Caenorhabditis elegans CELE_F53C11.9 (TIL domain-containing protein)

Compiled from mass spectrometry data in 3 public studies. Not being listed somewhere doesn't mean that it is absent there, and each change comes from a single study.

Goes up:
adult day 10 vs adult day 1, in single whole adult Caenorhabditis elegans worms: quantified only in Day 10 (n=10)
UV-B (60 mJ/cm2, 6 h) vs mock treatment, in whole L1 larvae of Caenorhabditis elegans (wild type N2): 3.9x (n=5)
UV-B (60 mJ/cm2, 6 h) vs mock treatment, in whole L1 larvae of Caenorhabditis elegans lin-52(n771) mutants: 5.5x (n=5)
day 5 vs day 1 of adulthood, wild type, in whole adult C. elegans worms: 2.9x (n=4)
day 15 vs day 1 of adulthood, wild type, in whole adult C. elegans worms: 5.9x (n=4)

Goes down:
mobility class C vs mobility class B, in single whole aged Caenorhabditis elegans worms: 3.4x (n=10)